## ZEAMMB73_Zm00001d013505, Proteasome subunit beta, Zea mays

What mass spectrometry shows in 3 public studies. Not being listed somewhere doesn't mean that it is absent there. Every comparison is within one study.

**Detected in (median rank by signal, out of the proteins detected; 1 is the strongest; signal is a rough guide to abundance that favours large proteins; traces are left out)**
root: rank 1000 of 2200 (1 study)
leaf: rank 1000 of 1700 (1 study)

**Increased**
water stress vs well-watered — leaves of drought-sensitive popcorn inbred line L61 (Zea mays var. everta) — 2.1-fold (n=3)
Herbaspirillum seropedicae HRC54 inoculation vs uninoculated — roots of maize seedlings (var. Dekalb 7815) grown in CaCl2 solution — quantified only in inoculated (n=3)